**Escherichia coli ycaO Ribosomal protein S12 methylthiotransferase accessory factor YcaO [P75838]**

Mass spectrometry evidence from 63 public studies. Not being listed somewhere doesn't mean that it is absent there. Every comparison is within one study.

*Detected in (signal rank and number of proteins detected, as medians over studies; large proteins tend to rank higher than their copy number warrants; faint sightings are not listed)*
  cultured cells (Escherichia coli with Escherichia phage hildybeyeler); rank 530 of 2400 (1 study)
  cultured cells (Escherichia coli with Escherichia virus T7); rank 620 of 2700 (1 study)
  adhered cells; rank 410 of 1000 (1 study)
  cultured cells (Escherichia coli with Piromyces finnis); rank 530 of 1600 (1 study)
  cultured cells; rank 620 of 1900 (50 studies, middle half 480 to 790)
  biofilm; rank 760 of 2100 (2 studies, 540 to 990)
  cultured cells (Escherichia coli with Eggerthella lenta); rank 880 of 1300 (1 study)

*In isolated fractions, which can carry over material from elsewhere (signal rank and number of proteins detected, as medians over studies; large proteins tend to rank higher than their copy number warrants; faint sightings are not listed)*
  cultured cells, insoluble fraction; rank 96 of 1100 (1 study)
  cultured cells, protein aggregates; rank 260 of 2400 (1 study)
  cultured cells, 20S particles; rank 330 of 1100 (1 study)
  cultured cells, soluble high molecular weight fraction; rank 480 of 1800 (1 study)
  cultured cells, membrane vesicles; rank 460 of 1500 (1 study)
  cultured cells, membrane vesicles, gradient fraction 8; rank 560 of 2000 (1 study)

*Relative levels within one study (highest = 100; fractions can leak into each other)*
  fractions of cultured cells: membrane vesicles, gradient fraction 8 100, membrane vesicles 91, membrane vesicles, gradient fraction 7 79, membranes 73, down to membrane vesicles, gradient fraction 4 51

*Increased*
  periplasmic hGH production (Hbp signal peptide) vs empty vector, in Escherichia coli W3110 Δrha cells carrying a rhamnose-inducible expression vector, grown in LB: 2× (n=3)
  aerobic vs anaerobic growth, wild type, in uropathogenic Escherichia coli CFT073 cells grown in MOPS glucose minimal medium: 1.7× (n=3)
  aerobic vs anaerobic growth, wild type, in Escherichia coli K-12 MG1655 cells grown in MOPS glucose minimal medium: 3.7× (n=3)
  45 min outgrowth vs stationary phase (0 min), in Escherichia coli K-12 cells growing in LB: 11× (n=2)
  90 min outgrowth vs stationary phase (0 min), in Escherichia coli K-12 cells growing in LB: 13× (n=2)
  hfq deletion vs wild type, in Escherichia coli K-12 MG1655 cells grown in Gutnick minimal medium and nitrogen-starved for 24 h: 2.9× (n=3)
  corramycin (0.125x MIC) vs DMSO, in Escherichia coli ATCC 25922 cells grown in LB to early stationary phase: 1.7× (n=4)
  glucose plus casamino acids vs glucose only, strain LY177, in Escherichia coli cells grown in M9 minimal medium: 1.8× (n=3)

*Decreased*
  L31 deletion vs wild type, in Escherichia coli K-12 MG1655 cells: 1.8× (n=3)
  exponential phase vs lag phase, in Escherichia coli K-12 DH5α cells grown in M9LB medium: 1.3× (n=3)
  early stationary phase vs exponential phase, in Escherichia coli K-12 DH5α cells grown in M9LB medium: 1.9× (n=3)
  exponential phase vs lag phase, in OOPS interphase (protein-RNA adducts) from UV-cross-linked Escherichia coli K-12 DH5α cells grown in M9LB medium: 1.8× (n=3)
  early stationary phase vs exponential phase, in OOPS interphase (protein-RNA adducts) from UV-cross-linked Escherichia coli K-12 DH5α cells grown in M9LB medium: 1.5× (n=3)
  sdsR deletion vs wild type, in Escherichia coli K-12 MG1655 cells grown in Gutnick minimal medium and nitrogen-starved for 24 h: 3× (n=3)
  stationary phase (22 h) vs exponential phase (3 h), in Escherichia coli BLR(DE3) cells grown in Luria Bertani broth: 2.3× (n=5)

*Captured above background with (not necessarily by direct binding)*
  Cysto-33 probe pull-down vs DMSO control, in Escherichia coli M6 mutant cells: 2.1× (n=4)
  phosphohistidine analog probe pull-down vs methyl control probe pull-down, in photoaffinity probe streptavidin pull-downs from Escherichia coli K-12 lysate: 2.7× (n=3)
  Resc4 pull-down vs column without bait, in soluble lysate of Escherichia coli on Ni-NTA columns: 23× (n=2)